# gukh, Wiskott-Aldrich syndrome protein family member in Drosophila melanogaster

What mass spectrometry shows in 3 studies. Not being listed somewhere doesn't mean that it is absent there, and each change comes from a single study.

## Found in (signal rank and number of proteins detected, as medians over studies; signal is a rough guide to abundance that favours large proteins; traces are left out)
• testis | #2700 of 5700 (1 study)

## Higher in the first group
• Lsp2 knockdown vs control [Drosophila melanogaster prepupae]: 1.6-fold (n=6)

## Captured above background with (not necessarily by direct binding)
• MIM-Emerald pull-down vs yw control pull-down [anti-GFP pull-downs from salivary glands of third instar Drosophila melanogaster larvae]: 5.9-fold (n=4)